# PE

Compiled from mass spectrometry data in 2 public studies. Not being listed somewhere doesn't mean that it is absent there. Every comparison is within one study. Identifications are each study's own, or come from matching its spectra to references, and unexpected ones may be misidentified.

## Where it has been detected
UOK262 cells (Homo sapiens) | 1 study
cultured cells (Saccharomyces cerevisiae) | 1 study

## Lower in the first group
histone H3 H113N mutant vs wild type [Saccharomyces cerevisiae cells grown in synthetic complete medium]: 1.8x (n=5)
GSH1 deletion vs wild type [Saccharomyces cerevisiae cells grown in synthetic complete medium]: 2.2x (n=5)